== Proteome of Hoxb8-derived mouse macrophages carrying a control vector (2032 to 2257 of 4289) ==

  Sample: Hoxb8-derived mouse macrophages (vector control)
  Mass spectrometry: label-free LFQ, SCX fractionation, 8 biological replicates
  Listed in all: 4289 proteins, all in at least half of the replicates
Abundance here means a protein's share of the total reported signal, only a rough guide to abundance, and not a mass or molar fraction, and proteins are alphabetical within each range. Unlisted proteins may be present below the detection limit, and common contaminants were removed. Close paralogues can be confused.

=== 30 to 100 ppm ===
9930111J21Rik2 (RIKEN cDNA 9930111J21 gene 2); Abcb1b (ATP-dependent translocase ABCB1); Abcb7 (Iron-sulfur clusters transporter ABCB7, mitochondrial); Acad8 (Isobutyryl-CoA dehydrogenase, mitochondrial); Acot2 (Acyl-coenzyme A thioesterase 2, mitochondrial); Actbl2 (Beta-actin-like protein 2); Ahctf1 (Protein ELYS); Aifm2 (Ferroptosis suppressor protein 1); Akt1 (RAC-alpha serine/threonine-protein kinase); Arhgap4 (Rho GTPase activating protein 4); Arhgef10l (Rho guanine nucleotide exchange factor 10-like protein); Arih1 (E3 ubiquitin-protein ligase ARIH1); Asap1 (Arf-GAP with SH3 domain, ANK repeat and PH domain-containing protein 1); Atad1 (Outer mitochondrial transmembrane helix translocase); Atp1a4 (Sodium/potassium-transporting ATPase subunit alpha-4); Atxn3 (Ataxin-3); Babam1 (BRISC and BRCA1-A complex member 1); Bag5 (BAG family molecular chaperone regulator 5); Bcas2 (Pre-mRNA-splicing factor SPF27); Bloc1s1 (Biogenesis of lysosome-related organelles complex 1 subunit 1); Casp3 (Caspase-3); Cbx1 (Chromobox protein homolog 1); Cbx5 (Chromobox protein homolog 5); Ccar2 (Cell cycle and apoptosis regulator protein 2); Ccs (Copper chaperone for superoxide dismutase); Cdc26 (Anaphase-promoting complex subunit CDC26); Cept1 (Choline/ethanolaminephosphotransferase 1); Cfdp1 (Craniofacial development protein 1); Cfl2 (Cofilin-2); Ciapin1 (Anamorsin).
Clasp2 (CLIP-associating protein 2); Cluh (Clustered mitochondria protein homolog); Commd4 (COMM domain-containing protein 4); Cops5 (COP9 signalosome complex subunit 5); Cops8 (COP9 signalosome complex subunit 8); Cpt2 (Carnitine O-palmitoyltransferase 2, mitochondrial); Ctnnbl1 (Beta-catenin-like protein 1); Cttnbp2nl (CTTNBP2 N-terminal-like protein); Cyfip2 (Cytoplasmic FMR1-interacting protein 2); Cyria (CYFIP-related Rac1 interactor A); Ddi2 (Protein DDI1 homolog 2); Ddx18 (ATP-dependent RNA helicase DDX18); Ddx23 (Probable ATP-dependent RNA helicase DDX23); Dera (Deoxyribose-phosphate aldolase); Dlgap4 (Disks large-associated protein 4); Dnajb4 (DnaJ homolog subfamily B member 4); Dnajc11 (DnaJ homolog subfamily C member 11); Dnajc8 (DnaJ homolog subfamily C member 8); Dok1 (Docking protein 1); Dok2 (Docking protein 2); Dr1 (Protein Dr1); Drap1 (Dr1-associated corepressor); Dst (Dystonin); Eif2b5 (Translation initiation factor eIF2B subunit epsilon); Eif4a2 (Eukaryotic initiation factor 4A-II); Eif4g3 (Eukaryotic translation initiation factor 4 gamma 3); Elmo2 (Engulfment and cell motility protein 2); Eloa (Elongin-A); Emc1 (ER membrane protein complex subunit 1); Emc8 (ER membrane protein complex subunit 8).
Endod1 (Endonuclease domain-containing 1 protein); Entpd1 (Ectonucleoside triphosphate diphosphohydrolase 1); Exoc7 (Exocyst complex component 7); F13a1 (Coagulation factor XIII A chain); Faf2 (FAS-associated factor 2); Fblim1 (Filamin-binding LIM protein 1); Flnb (Filamin-B); Gak (Cyclin-G-associated kinase); Galk1 (Galactokinase); Galnt7 (N-acetylgalactosaminyltransferase 7); Gapvd1 (GTPase-activating protein and VPS9 domain-containing protein 1); Gas7 (Growth arrest-specific protein 7); Gbe1 (1,4-alpha-glucan-branching enzyme); Gfer (FAD-linked sulfhydryl oxidase ALR); Gfpt1 (Glutamine--fructose-6-phosphate aminotransferase [isomerizing] 1); Glyr1 (Cytokine-like nuclear factor N-PAC); Golga2 (Golgin subfamily A member 2); Gpr137b (Integral membrane protein GPR137B); Gps1 (COP9 signalosome complex subunit 1); Gsk3b (Glycogen synthase kinase-3 beta); Gstm2 (Glutathione S-transferase Mu 2); Gtf2f1 (General transcription factor IIF subunit 1); Gtf2f2 (General transcription factor IIF subunit 2); Gtf2i (General transcription factor II-I); Gtpbp4 (GTP-binding protein 4); Gvin1 (Interferon-induced very large GTPase 1); Hck (Tyrosine-protein kinase HCK); Hdhd2 (Haloacid dehalogenase-like hydrolase domain-containing protein 2); Hint2 (Adenosine 5'-monophosphoramidase HINT2); Hmgn5 (High mobility group nucleosome-binding domain-containing protein 5).
Hpf1 (Histone PARylation factor 1); Ik (Protein Red); Inpp1 (Inositol polyphosphate 1-phosphatase); Ipo7 (Importin-7); Ist1 (IST1 homolog); Itga4 (Integrin alpha-4); Kif3a (Kinesin-like protein KIF3A); Lactb2 (Endoribonuclease LACTB2); Letmd1 (LETM1 domain-containing protein 1); Lhpp (Phospholysine phosphohistidine inorganic pyrophosphate phosphatase); Lrrc20 (Leucine-rich repeat-containing protein 20); Lrrc57 (Leucine-rich repeat-containing protein 57); Lyrm4 (LYR motif-containing protein 4); Lztfl1 (Leucine zipper transcription factor-like protein 1); Man2a1 (Alpha-mannosidase 2); Mcl1 (Induced myeloid leukemia cell differentiation protein Mcl-1 homolog); Micos13 (MICOS complex subunit MIC13); Mpi (Mannose-6-phosphate isomerase); Mrpl13 (Large ribosomal subunit protein uL13m); Mrpl46 (Large ribosomal subunit protein mL46); Mrps25 (Small ribosomal subunit protein mS25); Mrps7 (Small ribosomal subunit protein uS7m); Mtmr6 (Phosphatidylinositol-3,5-bisphosphate 3-phosphatase MTMR6); Mtx2 (Metaxin-2); Myo9b (Myosin IXb); Nadk (NAD kinase); Nck1 (SH2/SH3 adapter protein Nck1); Ndufa2 (NADH dehydrogenase [ubiquinone] 1 alpha subcomplex subunit 2); Ndufa7 (NADH dehydrogenase [ubiquinone] 1 alpha subcomplex subunit 7); Ndufv3 (NADH:ubiquinone oxidoreductase core subunit V3).
Nfs1 (Cysteine desulfurase); Nifk (MKI67 FHA domain-interacting nucleolar phosphoprotein); Nrbp1 (Nuclear receptor-binding protein); Nrp1 (Neuropilin-1); Nudt2 (Bis(5'-nucleosyl)-tetraphosphatase [asymmetrical]); Ogt (UDP-N-acetylglucosamine--peptide N-acetylglucosaminyltransferase 110 kDa subunit); Osbp (Oxysterol-binding protein 1); Osgep (tRNA N6-adenosine threonylcarbamoyltransferase); Oxr1 (Oxidation resistance protein 1); Pacs1 (Phosphofurin acidic cluster sorting protein 1); Paxbp1 (PAX3- and PAX7-binding protein 1); Pes1 (Pescadillo homolog); Pfkl (ATP-dependent 6-phosphofructokinase, liver type); Pgp (Glycerol-3-phosphate phosphatase); Pik3ap1 (Phosphoinositide 3-kinase adapter protein 1); Pip4k2c (Phosphatidylinositol 5-phosphate 4-kinase type-2 gamma); Pirb (Paired immunoglobulin-like receptor B); Pla2g4a (Cytosolic phospholipase A2); Pld3 (5'-3' exonuclease PLD3); Plrg1 (Pleiotropic regulator 1); Pole3 (DNA polymerase epsilon subunit 3); Ppme1 (Protein phosphatase methylesterase 1); Ppp1r12a (Protein phosphatase 1 regulatory subunit 12A); Ppp1r9b (Neurabin-2); Ppp2r5c (Serine/threonine-protein phosphatase 2A 56 kDa regulatory subunit gamma isoform); Ppt2 (Lysosomal thioesterase PPT2); Prcp (Lysosomal Pro-X carboxypeptidase); Prkar2a (cAMP-dependent protein kinase type II-alpha regulatory subunit); Prmt1 (Protein arginine N-methyltransferase 1); Prorsd1 (Prolyl-tRNA synthetase associated domain-containing protein 1).
Prpf31 (U4/U6 small nuclear ribonucleoprotein Prp31); Prpf6 (Pre-mRNA-processing factor 6); Ptpn11 (Tyrosine-protein phosphatase non-receptor type 11); Ptprj (Receptor-type tyrosine-protein phosphatase eta); Ptrhd1 (Putative peptidyl-tRNA hydrolase PTRHD1); R3hdm1 (R3H domain containing 1); Rab3gap2 (Rab3 GTPase-activating protein non-catalytic subunit); Rabep2 (Rab GTPase-binding effector protein 2); Rabif (Guanine nucleotide exchange factor MSS4); Rad21 (Double-strand-break repair protein rad21 homolog); Rad23a (UV excision repair protein RAD23 homolog A); Rbm14 (RNA-binding protein 14); Reep3 (Receptor expression-enhancing protein 3); Renbp (N-acylglucosamine 2-epimerase); Rhot1 (Mitochondrial Rho GTPase 1); Rmdn1 (Regulator of microtubule dynamics protein 1); Rnaset2b/Rnaset2a (Ribonuclease T2-B); Rock1 (Rho-associated protein kinase 1); Rps6kb1 (Ribosomal protein S6 kinase beta-1); Rrs1 (Ribosome biogenesis regulatory protein homolog); Rsrc2 (Arginine/serine-rich coiled-coil protein 2); Sdhc (Succinate dehydrogenase cytochrome b560 subunit, mitochondrial); Sec24c (SEC24 homolog C, COPII coat complex component); Sec62 (Translocation protein SEC62); Selenof (Selenoprotein F); Serpinb1a (Leukocyte elastase inhibitor A); Sf3b5 (Splicing factor 3B subunit 5); Sfxn3 (Sideroflexin-3); Slc25a10 (Mitochondrial dicarboxylate carrier); Slc44a2 (Choline transporter-like protein 2).
Snrnp40 (U5 small nuclear ribonucleoprotein 40 kDa protein); Sptlc2 (Serine palmitoyltransferase 2); Srrm2 (Serine/arginine repetitive matrix protein 2); Srsf9 (Serine/arginine-rich splicing factor 9); Stap1 (Signal-transducing adaptor protein 1); Steap3 (Metalloreductase STEAP3); Strn3 (Striatin-3); Stxbp3 (Syntaxin-binding protein 3); Stxbp5 (Syntaxin-binding protein 5); Swi5 (DNA repair protein SWI5 homolog); Tbc1d15 (TBC1 domain family member 15); Tbk1 (Serine/threonine-protein kinase TBK1); Tfe3 (Transcription factor E3); Thoc3 (THO complex subunit 3); Thrap3 (Thyroid hormone receptor-associated protein 3); Thyn1 (Thymocyte nuclear protein 1); Tifa (TRAF-interacting protein with FHA domain-containing protein A); Tigar (Fructose-2,6-bisphosphatase TIGAR); Timm50 (Mitochondrial import inner membrane translocase subunit TIM50); Tmem115 (Transmembrane protein 115); Trem2 (Triggering receptor expressed on myeloid cells 2); Trip11 (Thyroid hormone receptor interactor 11); Trmt10c (tRNA methyltransferase 10 homolog C); Trmt112 (Multifunctional methyltransferase subunit TRM112-like protein); Txnrd2 (Thioredoxin reductase 2, mitochondrial); Uba3 (NEDD8-activating enzyme E1 catalytic subunit); Uba5 (Ubiquitin-like modifier-activating enzyme 5); Uba7 (Ubiquitin-like modifier-activating enzyme 7); Ube2f (NEDD8-conjugating enzyme UBE2F); Ube2h (Ubiquitin-conjugating enzyme E2 H).
Ublcp1 (Ubiquitin-like domain-containing CTD phosphatase 1); Ubtf (Nucleolar transcription factor 1); Ubxn4 (UBX domain-containing protein 4); Ufl1 (E3 UFM1-protein ligase 1); Ufsp2 (Ufm1-specific protease 2); Ugdh (UDP-glucose 6-dehydrogenase); Uqcrh (Cytochrome b-c1 complex subunit 6, mitochondrial); Usp15 (Ubiquitin carboxyl-terminal hydrolase 15); Vps35l (VPS35 endosomal protein-sorting factor-like); Vrk1 (Serine/threonine-protein kinase VRK1); Washc1 (WASH complex subunit 1); Washc4 (WASH complex subunit 4); Wdr44 (WD repeat-containing protein 44); Wdr7 (WD repeat-containing protein 7); Yme1l1 (ATP-dependent zinc metalloprotease YME1L1); Zyx (Zyxin).